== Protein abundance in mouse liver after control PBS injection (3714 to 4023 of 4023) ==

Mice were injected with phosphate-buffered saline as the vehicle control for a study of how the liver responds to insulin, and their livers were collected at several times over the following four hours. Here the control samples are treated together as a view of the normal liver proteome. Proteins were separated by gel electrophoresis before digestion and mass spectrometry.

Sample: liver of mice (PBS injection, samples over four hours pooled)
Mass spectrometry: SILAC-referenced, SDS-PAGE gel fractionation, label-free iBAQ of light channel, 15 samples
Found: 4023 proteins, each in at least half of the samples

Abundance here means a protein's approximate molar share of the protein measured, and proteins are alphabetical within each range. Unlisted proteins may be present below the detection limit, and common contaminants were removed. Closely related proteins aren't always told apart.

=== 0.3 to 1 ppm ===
symbol	accession
Acot9	Q9R0X4
Adgrl2	Q8JZZ7
Akap9	Q70FJ1
Ank3	G5E8K5
Anxa13	Q99JG3
Arid1b	E9Q4N7
Atg2b	Q80XK6
Atg5	Q99J83
Atp7b	Q64446
Bltp3b	A2RSJ4
Ccnt1	Q9QWV9
Cdc73	Q8JZM7
Chn2	Q80XD1
Chuk	Q60680
Cisd3	B1AR13
Cnot10	Q8BH15
Col1a2	Q01149
Cpd	O89001
Cpne2	P59108
Crym	O54983
Cwc27	Q3TKY6
Dbr1	Q923B1
Dcaf1	Q80TR8
Ddhd2	Q80Y98
Dennd5b	A2RSQ0
Dnajc21	E9Q8D0
Ecd	Q9CS74
Eef1akmt2	Q9D853
Efcab3	A0A1D5RLM8
Eloa	Q8CB77
Exoc6b	A6H5Z3
Fbxo21	Q8VDH1
Fer	P70451
Fhod1	Q6P9Q4
Fig4	Q91WF7
Frg1	P97376
Ftsj3	Q9DBE9
Gm29554	A0A087WNW4
Gmpr	Q9DCZ1
Gtf2e2	Q9D902
Gyg1	Q9R062
Heatr1	G3X9B1
Ints6	Q6PCM2
Itsn2	Q9Z0R6
Kdm1a	Q6ZQ88
Lama4	P97927
Lig3	P97386
Lrrfip1	Q3UZ39
Lss	Q8BLN5
Masp2	Q91WP0
Mgam	B5THE2
Mink1	Q9JM52
Mios	Q8VE19
Mtpap	Q9D0D3
Myl2	P51667
Myl3	P09542
Myo10	F8VQB6
Ngef	Q8CHT1
Pex1	Q5BL07
Phka1	P18826
Plek	Q9JHK5
Plekha6	Q7TQG1
Polr1a	O35134
Polr3b	P59470
Ppp1r12c	Q3UMT1
Prp4k	Q61136
Ptpn12	P35831
Ptprc	P06800
Ptprk	P35822
Pwp2	Q8BU03
Rab8b	P61028
Rapgef6	Q5NCJ1
Rbm12	Q8R4X3
Rbms1/Rbms3	Q91W59
Rcc2	Q8BK67
Rcor1	Q8CFE3
Rtf1	A2AQ19
Saal1	Q9D2C2
Scaf11	E9PZM7
Slc35a1	Q61420
Smchd1	Q6P5D8
Smg7	Q5RJH6
Spg11	Q3UHA3
Srbd1	Q497V5
Srpk2	O54781
Stap2	Q8R0L1
Taf4	E9QAP7
Tars3	Q8BLY2
Tbce	Q8CIV8
Tcof1	O08784
Tex10	Q3URQ0
Tmtc3	Q8BRH0
Tpst2	O88856
Trrap	Q80YV3
Ubr1	O70481
Upf3b	Q3ULL6
Utp14a	Q640M1
Virma	A2AIV2
Wdr75	Q3U821
Wdtc1	Q80ZK9
Xpo5	Q924C1
Zcchc8	Q9CYA6
Znf22	Q9ERU3

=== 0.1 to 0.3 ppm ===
gene_name	accession
Akap12	Q9WTQ5
Alas2	P08680
Anapc4	Q91W96
Ankrd17	Q99NH0
Appl2	Q8K3G9
Arhgef11	Q68FM7
Arhgef18	Q6P9R4
Atp11b	Q6DFW5
Atp2b3	Q0VF55
Atp8b1	Q148W0
Atrx	Q61687
Bltp1	A2AAE1
Bltp3a	B2KF50
Bms1	Q6PGF5
Brd2	Q7JJ13
Camk2g	Q923T9
Cc2d1b	Q8BRN9
Ccnk	O88874
Cdh13	Q9WTR5
Cdkal1	Q91WE6
Cetn3	O35648
Cfap20	Q8BTU1
Cgnl1	Q6AW69
Clptm1l	Q8BXA5
Col4a2	P08122
Cpsf4	Q8BQZ5
Cryab	P23927
Csnk1e/Csnk1d	Q9JMK2
Dctn1	O08788
Dctn4	Q8CBY8
Ddx54	Q8K4L0
Ddx60	E9PZQ1
Dip2c	E9PWR4
Dis3l	Q8C0S1
Dmxl2	Q8BPN8
Dock2	Q8C3J5
Dop1b	Q3UHQ6
Drap1	Q9D6N5
Elp1	Q7TT37
Erc2	Q6PH08
Fscn1	Q61553
Fsip2	A2ARZ3
Git1	Q68FF6
Git2	Q9JLQ2
Golga1	Q9CW79
Grk2	Q99MK8
Gtf3c3	Q3TMP1
Ikbkb	O88351
Il6st	Q00560
Ints12	Q9D168
Ints8	Q80V86
Ints9	Q8K114
Irgm2	A0A140LIF8
Itga2b	Q9QUM0
Itga9	B8JK39
Kif3b	Q61771
Lama1	P19137
Lmtk2	Q3TYD6
Lrrc41	Q8K1C9
Lrrc8d	Q8BGR2
Magi3	Q9EQJ9
Mark2	Q05512
Mcm4	P49717
Met	P16056
Micos13	Q8R404
Mideas	E9Q2I4
Mmrn1	B2RPV6
Msh6	P54276
Mycbp2	Q7TPH6
Myo5b	P21271
Myo9b	Q9QY06
Myof	Q69ZN7
Myom1	Q62234
Myom2	Q14BI5
Ncoa2	Q61026
Nemf	Q8CCP0
Nf1	Q04690
Nostrin	Q6WKZ7
Ntaq1	Q80WB5
Pakap	O54931
Papola	Q61183
Papss1	Q60967
Pcid2	Q8BFV2
Pfkfb3	A7UAK5
Phldb2	Q8K1N2
Plekhg3	Q4VAC9
Plpp3	Q99JY8
Pnlip	Q6P8U6
Polb	Q8K409
Polr1b	P70700
Ppig	A2AR02
Ppp2r1b	Q7TNP2
Ppwd1	Q8CEC6
Prepl	Q8C167
Prkaa1	Q5EG47
Prpf38b	Q80SY5
Ptk2b	Q9QVP9
Pyroxd2	Q3U4I7
Q8R3Y5	Q8R3Y5
Q91Z58	Q91Z58
Rabgef1	Q9JM13
Rbbp6	P97868
Rbm33	Q9CXK9
Relch	Q148V7
Riox2	Q8CD15
Rpia	P47968
Rpl37	Q9D823
Rps26	P62855
Rsf1	E9PWW9
Samd9l	Q69Z37
Secisbp2	Q3U1C4
Serpina10	Q8R121
Skic3	F8VPK0
Skt	A2AQ25
Smc1a	Q9CU62
Ston1	Q8CDJ8
Strbp	Q91WM1
Tapt1	Q4VBD2
Tmem14c	Q9CQN6
Tmem62	Q8BXJ9
Tnrc6b	Q8BKI2
Trip12	G5E870
Trpc4ap	Q9JLV2
Tsc2	Q61037
Tsr1	Q5SWD9
Ttc7a	Q8BGB2
Ttf2	Q5NC05
Tyw1	Q8BJM7
U2surp	Q6NV83
Ubr2	Q6WKZ8
Usp46/Usp12	P62069
Usp6nl	Q80XC3
Vav1	P27870
Vezt	Q3ZK22
Vps50	Q8CI71
Vwf	Q8CIZ8
Wdr3	Q8BHB4
Wdr81	Q5ND34
Xpo4	Q9ESJ0
Xrn1	P97789
Zc3h7b	F8VPP8
Zfc3h1	B2RT41
Zhx2	Q8C0C0
Znf830	Q8R1N0

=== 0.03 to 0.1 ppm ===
gene_name	protein_id
Apaf1	O88879
Aqr	Q8CFQ3
Arid1a	A2BH40
Cdk12	Q14AX6
Clasp2	Q8BRT1
Col12a1	Q60847
Col6a6	Q8C6K9
Cpb1	B2RS76
Crybg1	A0A0G2JG52
Dhx58	Q99J87
Dido1	Q8C9B9
Dmd	P11531
Dock4	P59764
Dock5	B2RY04
Dock7	Q8R1A4
Ep400	Q8CHI8
Evi5	P97366
Fryl	F8VQ05
Garem1	Q3UFT3
Hectd4	E9Q2E4
Ibtk	Q6ZPR6
Kalrn	A2CG49
Lama5	Q61001
Luzp1	Q8R4U7
Map3k20	Q9ESL4
Marf1	Q8BJ34
Mlh1	Q9JK91
Mpdz	Q8VBX6
Myh13	B1AR69
Nfix	P70257
Nfkb1	P25799
Pcf11	G3X9Z4
Pdzd8	B9EJ80
Peak1	Q69Z38
Pgm2l1	Q8CAA7
Pik3cb	Q8BTI9
Plxnc1	Q9QZC2
Rictor	Q6QI06
Rreb1	Q3UH06
Shprh	Q7TPQ3
Sipa1l1	Q8C0T5
Smg1	Q8BKX6
Smg6	P61406
Spin1	Q61142
Tbl3	Q8C4J7
Tmem87a	Q8BXN9
Trappc9	Q3U0M1
Ttc17	E9PVB5
Tubgcp2	Q921G8
Ubr5	Q80TP3
Urb1	Q571H0
Utp20	Q5XG71
Wdfy3	Q6VNB8
Zfyve26	Q5DU37
Znf512	Q69Z99

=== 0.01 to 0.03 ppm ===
symbol	accession
Chd2	E9PZM4
Gpatch8	A2A6A1
Hltf	Q6PCN7
Kidins220	E9Q9B7
Mindy4	Q3UQI9
Pde2a	Q922S4

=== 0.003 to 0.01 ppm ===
gene	accession
Myo7a	P97479
Obscn	A2AAJ9